Oxld1 – Oxidoreductase-like domain-containing protein 1 in Mus musculus [Q9CR10]

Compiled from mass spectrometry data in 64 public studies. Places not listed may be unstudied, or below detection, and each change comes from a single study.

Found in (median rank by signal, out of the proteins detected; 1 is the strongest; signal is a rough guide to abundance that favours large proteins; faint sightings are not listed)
* heart [rank 2000 of 4800 (12 studies, middle half 1500 to 2500)]
* heart left ventricle [rank 2000 of 4200 (1 study)]
* brown adipose tissue [rank 2400 of 6000 (4 studies, 1200 to 5100)]
* right ventricle [rank 2400 of 5000 (2 studies, 2300 to 2500)]
* left ventricle [rank 2500 of 4900 (2 studies, 2300 to 2600)]
* cerebral cortex [rank 3100 of 7000 (3 studies, 3100 to 4800)]
* left atrium [rank 2900 of 5500 (1 study)]
* astrocytes [rank 3100 of 6200 (1 study)]
* gastrocnemius muscle [rank 2800 of 4700 (2 studies, 2700 to 2800)]
* right atrium [rank 3000 of 5500 (1 study)]
* stomach [rank 3400 of 7100 (1 study)]
* liver [rank 3400 of 6400 (18 studies, middle half 2800 to 4500)]
* cardiomyocytes [rank 3300 of 5800 (2 studies, 3100 to 3500)]
* hippocampus [rank 3600 of 6700 (2 studies, 2700 to 4500)]
* colon epithelial cells [rank 3400 of 5800 (2 studies, 2700 to 4100)]
* kidney tubules [rank 3500 of 6100 (2 studies, 3200 to 3800)]
* diaphragm [rank 3600 of 6100 (1 study)]
* large intestine [rank 3900 of 7300 (1 study)]
* kidney [rank 4200 of 7100 (6 studies, 1900 to 6500)]
* glomerulus [rank 4300 of 7400 (2 studies)]
* brain [rank 4600 of 8300 (3 studies, 4500 to 6500)]
* gonadal adipose tissue [rank 4000 of 6400 (1 study)]
* cortex [rank 4200 of 6700 (1 study)]
* hematopoietic progenitor cells [rank 4200 of 6600 (1 study)]
* colon epithelium (Mus musculus with Citrobacter rodentium) [rank 4200 of 6300 (1 study)]
* subcutaneous white adipose tissue [rank 4200 of 6100 (1 study)]
* pancreatic cancer cells [rank 4900 of 7100 (1 study)]
* forebrain [rank 5200 of 7600 (1 study)]
* colon [rank 5900 of 8800 (1 study)]

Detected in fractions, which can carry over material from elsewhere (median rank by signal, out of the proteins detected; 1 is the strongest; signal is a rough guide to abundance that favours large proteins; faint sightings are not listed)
* kidney, nuclear extract [rank 1400 of 7200 (1 study)]

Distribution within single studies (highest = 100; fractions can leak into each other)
* heart 100, kidney 25, liver 19, skeletal muscle 13, down to lung 3

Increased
* kidney of C57BL/6J mice | 4 weeks vs 1 week of age | 2.4-fold (n=10)
* liver of mice fed a choline-deficient, L-amino acid-defined, high-fat diet | Cideb ASO vs control ASO, both on CDAHFD | 1.6-fold (n=6)
* liver of male C57BL/6 mice | NPLC0393 vs no NPLC0393, both with CCl4 | 1.4-fold (n=3)
* subcutaneous white adipose tissue of male C57BL/6J mice | cold (5 °C) vs thermoneutral (30 °C), 3 weeks | 3.9-fold (n=5)

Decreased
* EpCAM+ colonic epithelial cells sorted from distal colon of C57BL/6 mice | wild-type C. rodentium-attached cells (6 dpi) vs uninfected | 1.3-fold (n=3)
* EpCAM+ colonic epithelial cells sorted from distal colon of C57BL/6 mice | CRM12 C. rodentium-attached cells (6 dpi) vs uninfected | 1.4-fold (n=3)
* heart tissue of mice | heterozygous Chchd10 mutant knock-in vs wild type | 1.9-fold (n=4)
* Percoll-purified mitochondria from hearts of mice | Mterf4 knockout vs control | 1.7-fold (n=4)
* hearts of mice | AAV wild-type Rbm20 vs PBS, in wild-type mice | 1.5-fold (n=4)
* hearts of mice | Rbm20-R636Q homozygous (DCM) vs wild type, both given PBS | 1.6-fold (n=4)
* liver of male C57BL/6 mice | CCl4 vs olive oil control | 1.5-fold (n=3)
* right ventricle of mice | Pkp2 conditional knockout vs control | 1.4-fold (n=5)

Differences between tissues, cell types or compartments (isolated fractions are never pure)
* Mus musculus nuclear extract | kidney vs liver, ZT4 | 2.1-fold higher (n=3)
* Mus musculus nuclear extract | kidney vs liver, ZT7 | 2.5-fold higher (n=3)
* heart tissue of mice | right atrium vs right ventricle | 1.8-fold lower (n=3)